**Protein canopy homolog 3 (CNPY3), Bos taurus**

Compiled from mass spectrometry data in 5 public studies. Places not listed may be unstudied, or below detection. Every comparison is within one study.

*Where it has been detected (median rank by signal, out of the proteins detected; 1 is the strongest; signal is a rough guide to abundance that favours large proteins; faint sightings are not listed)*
- testis [no. 800 of 4400 (1 study)]
- myoblasts [no. 1900 of 4800 (1 study)]
- anterior pituitary [no. 2000 of 3800 (1 study)]
- granulosa cells [no. 2200 of 4100 (1 study)]

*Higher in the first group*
- corpus luteum of German Fleckvieh dairy cows; estrous cycle day 8-12 vs day 5-7: 1.7× (n=8)